Stam (Signal transducing adaptor molecule), Rattus norvegicus

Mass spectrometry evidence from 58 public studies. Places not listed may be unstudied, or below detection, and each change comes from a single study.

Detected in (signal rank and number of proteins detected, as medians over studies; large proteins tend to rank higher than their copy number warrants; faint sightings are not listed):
  frontal cortex	no. 730 of 5800 (2 studies, 470 to 1000)
  neurointermediate lobe of pituitary	no. 1100 of 7400 (2 studies, 930 to 1200)
  cortical neurons	no. 950 of 4700 (1 study)
  cardiac fibroblasts	no. 780 of 2800 (1 study)
  medial amygdala	no. 1100 of 4500 (1 study)
  visual cortex	no. 720 of 1900 (1 study)
  hippocampus	no. 1300 of 4400 (9 studies, middle half 1100 to 1400)
  neocortex	no. 1100 of 3300 (1 study)
  nucleus accumbens	no. 1600 of 5900 (2 studies, 1400 to 1700)
  cultured neuronal cells	no. 1600 of 6300 (1 study)
  medial prefrontal cortex	no. 1400 of 4500 (1 study)
  cardiomyocytes	no. 1300 of 4000 (3 studies, 870 to 1900)
  INS-1E cells	no. 1900 of 6300 (2 studies, 760 to 3100)
  brain	no. 1500 of 3300 (5 studies, 1200 to 2300)
  bone marrow mesenchymal stromal cells	no. 2200 of 7300 (1 study)
  spinal cord	no. 2100 of 6700 (2 studies, 780 to 3500)
  trigeminal ganglion	no. 1900 of 4800 (1 study)
  cerebellum molecular layer	no. 2000 of 5100 (1 study)
  oligodendrocyte precursor cells	no. 1700 of 3400 (1 study)
  Sertoli cells	no. 1900 of 4400 (1 study)
  urine	no. 1200 of 1900 (1 study)
  primitive heart tube	no. 2500 of 7100 (1 study)
  heart primordium	no. 2500 of 7200 (1 study)
  cerebral cortex	no. 1900 of 3900 (1 study)
  PC12 cells	no. 2000 of 3900 (1 study)
  heart	no. 2600 of 6400 (3 studies, 2300 to 3600)
  lung	no. 2900 of 7600 (2 studies, 2800 to 2900)
  INS-1 cells	no. 2400 of 5000 (1 study)
  cerebellar white matter	no. 2300 of 4900 (1 study)
  heart left ventricle	no. 2000 of 3300 (2 studies, 2000 to 2100)
  kidney	no. 3100 of 7300 (3 studies, 2700 to 4800)
  kidney tubules	no. 2800 of 5900 (1 study)
  liver	no. 2400 of 3900 (6 studies, 1800 to 3100)
  glomerulus	no. 3000 of 6200 (1 study)
  left atrium	no. 2900 of 5600 (1 study)
  left ventricle	no. 2900 of 5400 (1 study)
  right atrium	no. 3000 of 5700 (1 study)
  right ventricle	no. 3000 of 5300 (1 study)
  atrial cardiomyocytes	no. 2800 of 4400 (1 study)
  submandibular gland	no. 3000 of 4700 (1 study)
  NR8383 cells	no. 3400 of 6000 (1 study)

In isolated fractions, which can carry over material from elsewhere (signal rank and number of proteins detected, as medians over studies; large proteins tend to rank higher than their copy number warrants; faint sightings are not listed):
  frontal cortex, synaptosomes	no. 1100 of 6700 (1 study)
  hippocampus, synaptoneurosomes	no. 860 of 3800 (1 study)
  INS-1E cells, cytoplasm	no. 2000 of 6800 (1 study)

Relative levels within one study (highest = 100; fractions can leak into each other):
  fractions of INS-1E cells: cytoplasm 100, whole 54, membranes 30, nucleus 17

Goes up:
  membrane-enriched fraction of rat L6 myoblast cell line differentiated into myotubes | 7-day myotubes vs undifferentiated myoblasts | 1.8x (n=3)

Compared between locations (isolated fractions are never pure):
  Rattus norvegicus INS-1E cells | membrane fraction vs total lysate | 2x lower (n=3)
  Rattus norvegicus INS-1E cells | nucleus vs total lysate | 3.1x lower (n=3)